# CELE_D1086.6 DUF19 domain-containing protein, Caenorhabditis elegans

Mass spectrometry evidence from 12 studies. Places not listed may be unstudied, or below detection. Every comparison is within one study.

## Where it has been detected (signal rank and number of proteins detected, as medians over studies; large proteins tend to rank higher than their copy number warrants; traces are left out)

• whole animal  rank 1400 of 4300 (3 studies, 1300 to 2800)
• whole body  rank 1500 of 4900 (4 studies, 1000 to 2200)
• adult worm  rank 1100 of 1900 (1 study)
• whole organism  rank 2300 of 4500 (3 studies, 1400 to 2900)
• young adult  rank 3400 of 5400 (1 study)

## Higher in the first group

• adult day 10 vs adult day 1 — single whole adult Caenorhabditis elegans worms — 2-fold (n=10)
• day 15 vs day 1 of adulthood, wild type — whole adult C. elegans worms — 2.1-fold (n=4)

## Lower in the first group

• mobility class C vs mobility class A — single whole aged Caenorhabditis elegans worms — 2.1-fold (n=10)
• mobility class C vs mobility class B — single whole aged Caenorhabditis elegans worms — 2.2-fold (n=10)